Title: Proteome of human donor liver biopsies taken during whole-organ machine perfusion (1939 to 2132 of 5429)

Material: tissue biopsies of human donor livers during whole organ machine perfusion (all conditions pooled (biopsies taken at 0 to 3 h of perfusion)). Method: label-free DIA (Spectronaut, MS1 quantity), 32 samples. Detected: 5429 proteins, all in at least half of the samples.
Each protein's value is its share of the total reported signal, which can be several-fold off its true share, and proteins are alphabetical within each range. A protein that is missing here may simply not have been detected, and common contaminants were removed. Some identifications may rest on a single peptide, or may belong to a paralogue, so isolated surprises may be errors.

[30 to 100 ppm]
AADAT (Kynurenine/alpha-aminoadipate aminotransferase, mitochondrial) [Q8N5Z0]; ABCF1 (ATP-binding cassette sub-family F member 1) [Q8NE71]; ABHD6 (Monoacylglycerol lipase ABHD6) [Q9BV23]; ACOT8 (Acyl-coenzyme A thioesterase 8) [O14734]; ACP1 (Low molecular weight phosphotyrosine protein phosphatase) [P24666]; ACSL3 (Fatty acid CoA ligase Acsl3) [O95573]; AEBP1 (Adipocyte enhancer-binding protein 1) [Q8IUX7]; AFF3 (AF4/FMR2 family member 3) [P51826]; AFM (Afamin) [P43652]; AGK (Acylglycerol kinase, mitochondrial) [Q53H12]; AOC2 (Amine oxidase [copper-containing] 2) [O75106]; AP1S1 (AP-1 complex subunit sigma-1A) [P61966]; AP3D1 (AP-3 complex subunit delta-1) [O14617]; API5 (Apoptosis inhibitor 5) [Q9BZZ5]; ARPC5L (Actin-related protein 2/3 complex subunit 5-like protein) [Q9BPX5]; ARSD (Arylsulfatase D) [P51689]; AS3MT (Arsenite methyltransferase) [Q9HBK9]; ATL2 (Atlastin-2) [Q8NHH9]; ATP2C2 (Calcium-transporting ATPase type 2C member 2) [O75185]; ATPAF1 (ATP synthase mitochondrial F1 complex assembly factor 1) [Q5TC12]; BCHE (Cholinesterase) [P06276]; BLVRA (Biliverdin reductase A) [P53004]; C1QC (Complement C1q subcomponent subunit C) [P02747]; C6orf120 (UPF0669 protein C6orf120) [Q7Z4R8]; C8A (Complement component C8 alpha chain) [P07357]; CAPRIN1 (Caprin-1) [Q14444]; CARS2 (Probable cysteine--tRNA ligase, mitochondrial) [Q9HA77].
CASK (Peripheral plasma membrane protein CASK) [O14936]; CAST (Calpastatin) [P20810]; CBX3 (Chromobox protein homolog 3) [Q13185]; CD36 (Platelet glycoprotein 4) [P16671]; CDC40 (Pre-mRNA-processing factor 17) [O60508]; CDC42BPB (Serine/threonine-protein kinase MRCK beta) [Q9Y5S2]; CDIPT (CDP-diacylglycerol--inositol 3-phosphatidyltransferase) [O14735]; CDS2 (Phosphatidate cytidylyltransferase 2) [O95674]; CEBPZ (CCAAT/enhancer-binding protein zeta) [Q03701]; CHORDC1 (Cysteine and histidine-rich domain-containing protein 1) [Q9UHD1]; CISD3 (CDGSH iron-sulfur domain-containing protein 3, mitochondrial) [P0C7P0]; CLINT1 (Clathrin interactor 1) [Q14677]; CLPX (ATP-dependent clpX-like chaperone, mitochondrial) [O76031]; COMTD1 (Catechol O-methyltransferase domain-containing protein 1) [Q86VU5]; CST3 (Cystatin-C) [P01034]; CUL4A (Cullin-4A) [Q13619]; CYP20A1 (Cytochrome P450 20A1) [Q6UW02]; CZIB (CXXC motif containing zinc binding protein) [Q9NWV4]; D2HGDH (D-2-hydroxyglutarate dehydrogenase, mitochondrial) [Q8N465]; DCAF8 (DDB1- and CUL4-associated factor 8) [Q5TAQ9]; DCHS2 (Protocadherin-23) [Q6V1P9]; DCTN3 (Dynactin subunit 3) [O75935]; DCTN4 (Dynactin subunit 4) [Q9UJW0]; DEK (Protein DEK) [P35659]; DENR (Density-regulated protein) [O43583]; DHODH (Dihydroorotate dehydrogenase (quinone), mitochondrial) [Q02127]; DIP2B (Disco-interacting protein 2 homolog B) [Q9P265].
DNASE2 (Deoxyribonuclease-2-alpha) [O00115]; DNM1L (Dynamin-1-like protein) [O00429]; DPAGT1 (UDP-N-acetylglucosamine--dolichyl-phosphate N-acetylglucosaminephosphotransferase) [Q9H3H5]; DRG2 (Developmentally-regulated GTP-binding protein 2) [P55039]; DTX3L (E3 ubiquitin-protein ligase DTX3L) [Q8TDB6]; DYNC1LI2 (Cytoplasmic dynein 1 light intermediate chain 2) [O43237]; EHD4 (EH domain-containing protein 4) [Q9H223]; EIF2B3 (Translation initiation factor eIF2B subunit gamma) [Q9NR50]; EIF5B (Eukaryotic translation initiation factor 5B) [O60841]; ELOC (Elongin-C) [Q15369]; EMC1 (ER membrane protein complex subunit 1) [Q8N766]; EMC2 (ER membrane protein complex subunit 2) [Q15006]; EPB41L2 (Band 4.1-like protein 2) [O43491]; ERAP2 (Endoplasmic reticulum aminopeptidase 2) [Q6P179]; EXOC3L4 (Exocyst complex component 3-like protein 4) [Q17RC7]; F11 (Coagulation factor XI) [P03951]; FABP3 (Fatty acid-binding protein, heart) [P05413]; FAF2 (FAS-associated factor 2) [Q96CS3]; FAM114A2 (Protein FAM114A2) [Q9NRY5]; FBLN1 (Fibulin-1) [P23142]; FCER1G (High affinity immunoglobulin epsilon receptor subunit gamma) [P30273]; FCGR1A (High affinity immunoglobulin gamma Fc receptor I) [P12314]; FCN3 (Ficolin-3) [O75636]; FHL1 (Four and a half LIM domains protein 1) [Q13642]; GALK2 (N-acetylgalactosamine kinase) [Q01415]; GBA1 (Lysosomal acid glucosylceramidase) [P04062]; GIPC2 (PDZ domain-containing protein GIPC2) [Q8TF65].
GNA11 (Guanine nucleotide-binding protein subunit alpha-11) [P29992]; GRSF1 (G-rich sequence factor 1) [Q12849]; GSDMD (Gasdermin-D) [P57764]; GSK3B (Glycogen synthase kinase-3 beta) [P49841]; GYG2 (Glycogenin-2) [O15488]; H1-5 (Histone H1.5) [P16401]; HARS2 (Histidine--tRNA ligase, mitochondrial) [P49590]; HDHD5 (Haloacid dehalogenase-like hydrolase domain-containing 5) [Q9BXW7]; HGS (Hepatocyte growth factor-regulated tyrosine kinase substrate) [O14964]; HMX3 (Homeobox protein HMX3) [A6NHT5]; HNRNPA0 (Heterogeneous nuclear ribonucleoprotein A0) [Q13151]; HNRNPUL1 (Heterogeneous nuclear ribonucleoprotein U-like protein 1) [Q9BUJ2]; HRAS (GTPase HRas) [P01112]; HRG (Histidine-rich glycoprotein) [P04196]; IBA57 (Iron-sulfur cluster assembly factor IBA57, mitochondrial) [Q5T440]; IDE (Insulin-degrading enzyme) [P14735]; IGF2R (Cation-independent mannose-6-phosphate receptor) [P11717]; IST1 (IST1 homolog) [P53990]; KPNA1 (Importin subunit alpha-5) [P52294]; LARP7 (La-related protein 7) [Q4G0J3]; LCLAT1 (Lysocardiolipin acyltransferase 1) [Q6UWP7]; LETMD1 (LETM1 domain-containing protein 1) [Q6P1Q0]; LPP (Lipoma-preferred partner) [Q93052]; LYPLA2 (Acyl-protein thioesterase 2) [O95372]; MAP1LC3B2/MAP1LC3B/MAP1LC3A (Microtubule-associated protein 1 light chain 3 beta 2) [A6NCE7]; MAP7 (Ensconsin) [Q14244]; MAVS (Mitochondrial antiviral-signaling protein) [Q7Z434].
ME2 (NAD-dependent malic enzyme, mitochondrial) [P23368]; MGMT (Methylated-DNA--protein-cysteine methyltransferase) [P16455]; MICOS13 (MICOS complex subunit MIC13) [Q5XKP0]; MRI1 (Methylthioribose-1-phosphate isomerase) [Q9BV20]; MRPL15 (Large ribosomal subunit protein uL15m) [Q9P015]; MRPL44 (Large ribosomal subunit protein mL44) [Q9H9J2]; MRPS17 (Small ribosomal subunit protein uS17m) [Q9Y2R5]; NAP1L1 (Nucleosome assembly protein 1-like 1) [P55209]; NAP1L4 (Nucleosome assembly protein 1-like 4) [Q99733]; NDUFA3 (NADH dehydrogenase [ubiquinone] 1 alpha subcomplex subunit 3) [O95167]; NDUFA7 (NADH dehydrogenase [ubiquinone] 1 alpha subcomplex subunit 7) [O95182]; NMT1 (Glycylpeptide N-tetradecanoyltransferase 1) [P30419]; NUDT16 (U8 snoRNA-decapping enzyme) [Q96DE0]; ODR4 (Protein odr-4 homolog) [Q5SWX8]; OLFML1 (Olfactomedin-like protein 1) [Q6UWY5]; ORMDL2 (ORM1-like protein 2) [Q53FV1]; OXSM (3-oxoacyl-[acyl-carrier-protein] synthase, mitochondrial) [Q9NWU1]; PAIP1 (Polyadenylate-binding protein-interacting protein 1) [Q9H074]; PALMD (Palmdelphin) [Q9NP74]; PARVB (Beta-parvin) [Q9HBI1]; PDE12 (2',5'-phosphodiesterase 12) [Q6L8Q7]; PDF (Peptide deformylase, mitochondrial) [Q9HBH1]; PHKA2 (Phosphorylase b kinase regulatory subunit alpha, liver isoform) [P46019]; PHLPP1 (PH domain leucine-rich repeat-containing protein phosphatase 1) [O60346]; PIR (Pirin) [O00625]; PPP2R2A (Serine/threonine-protein phosphatase 2A 55 kDa regulatory subunit B alpha isoform) [P63151]; PPP5C (Serine/threonine-protein phosphatase 5) [P53041].
PPP6C (Serine/threonine-protein phosphatase 6 catalytic subunit) [O00743]; PRMT1 (Protein arginine N-methyltransferase 1) [Q99873]; PRPSAP2 (Phosphoribosyl pyrophosphate synthase-associated protein 2) [O60256]; PSME3 (Proteasome activator complex subunit 3) [P61289]; PTPN11 (Tyrosine-protein phosphatase non-receptor type 11) [Q06124]; RAB21 (Ras-related protein Rab-21) [Q9UL25]; RAB8B (Ras-related protein Rab-8B) [Q92930]; RABGGTA (Geranylgeranyl transferase type-2 subunit alpha) [Q92696]; RABGGTB (Geranylgeranyl transferase type-2 subunit beta) [P53611]; RANBP3 (Ran-binding protein 3) [Q9H6Z4]; RCN1 (Reticulocalbin-1) [Q15293]; RDH14 (Retinol dehydrogenase 14) [Q9HBH5]; RNPS1 (RNA-binding protein with serine-rich domain 1) [Q15287]; RPL22L1 (Ribosomal protein eL22-like) [Q6P5R6]; SCFD1 (Sec1 family domain-containing protein 1) [Q8WVM8]; SEPTIN10 (Septin-10) [Q9P0V9]; SEPTIN6 (Septin-6) [Q14141]; SERPINB1 (Leukocyte elastase inhibitor) [P30740]; SF3A3 (Splicing factor 3A subunit 3) [Q12874]; SH3BGRL2 (SH3 domain-binding glutamic acid-rich-like protein 2) [Q9UJC5]; SHPK (Sedoheptulokinase) [Q9UHJ6]; SLC16A1 (Monocarboxylate transporter 1) [P53985]; SLC16A2 (Monocarboxylate transporter 8) [P36021]; SLC17A9 (Voltage-gated purine nucleotide uniporter SLC17A9) [Q9BYT1]; SLC27A3 (Long-chain fatty acid transport protein 3) [Q5K4L6]; SLC29A1 (Equilibrative nucleoside transporter 1) [Q99808]; SLC33A1 (Acetyl-coenzyme A transporter 1) [O00400].
SLC44A1 (Choline transporter-like protein 1) [Q8WWI5]; SNF8 (Vacuolar-sorting protein SNF8) [Q96H20]; SNRNP200 (U5 small nuclear ribonucleoprotein 200 kDa helicase) [O75643]; SNRPA1 (U2 small nuclear ribonucleoprotein A') [P09661]; SPATC1L (Speriolin-like protein) [Q9H0A9]; SSR3 (Translocon-associated protein subunit gamma) [Q9UNL2]; STX5 (Syntaxin-5) [Q13190]; SUN2 (SUN domain-containing protein 2) [Q9UH99]; SUPT6H (Transcription elongation factor SPT6) [Q7KZ85]; SYNE3 (Nesprin-3) [Q6ZMZ3]; THBS1 (Thrombospondin-1) [P07996]; TIPRL (TIP41-like protein) [O75663]; TK2 (Thymidine kinase 2, mitochondrial) [O00142]; TM9SF2 (Transmembrane 9 superfamily member 2) [Q99805]; TMED1 (Transmembrane emp24 domain-containing protein 1) [Q13445]; TMEM126A (Transmembrane protein 126A) [Q9H061]; TMEM192 (Transmembrane protein 192) [Q8IY95]; TMEM214 (Transmembrane protein 214) [Q6NUQ4]; TMEM50A (Transmembrane protein 50A) [O95807]; TMEM70 (Transmembrane protein 70, mitochondrial) [Q9BUB7]; TMPO (Lamina-associated polypeptide 2, isoform alpha) [P42166]; TMX2 (Thioredoxin-related transmembrane protein 2) [Q9Y320]; TNS2 (Tensin-2) [Q63HR2]; TOMM40 (Mitochondrial import receptor subunit TOM40 homolog) [O96008]; TPM2 (Tropomyosin beta chain) [P07951]; TRMT10C (tRNA methyltransferase 10 homolog C) [Q7L0Y3]; TSFM (Elongation factor Ts, mitochondrial) [P43897].
TSN (Translin) [Q15631]; UBE2K (Ubiquitin-conjugating enzyme E2 K) [P61086]; UBLCP1 (Ubiquitin-like domain-containing CTD phosphatase 1) [Q8WVY7]; USP7 (Ubiquitin carboxyl-terminal hydrolase 7) [Q93009]; VPS26B (Vacuolar protein sorting-associated protein 26B) [Q4G0F5].